Schizosaccharomyces pombe rpl102 (Large ribosomal subunit protein uL1A)

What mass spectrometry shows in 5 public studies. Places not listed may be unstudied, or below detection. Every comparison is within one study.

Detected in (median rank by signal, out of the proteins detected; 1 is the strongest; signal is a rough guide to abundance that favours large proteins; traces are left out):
cultured cells; no. 990 of 2400 (3 studies, 150 to 1300)

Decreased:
fission yeast p41-nmt1:slp1 cells grown in EMM; thiamine (6 h, slp1 repression) vs 0 h: 2x (n=4)
Schizosaccharomyces pombe whole-cell lysates; phosphate-free medium for 8 h vs before starvation: 2.6x
Schizosaccharomyces pombe whole-cell lysates; phosphate-free medium for 12 h vs before starvation: 2.9x
Schizosaccharomyces pombe whole-cell lysates; phosphate-free medium for 24 h vs before starvation: 3.2x

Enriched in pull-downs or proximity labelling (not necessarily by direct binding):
anti-GFP pull-downs from fission yeast cells; Hap2-GFP pull-down vs untagged control: quantified only in Hap2-GFP bait (n=3)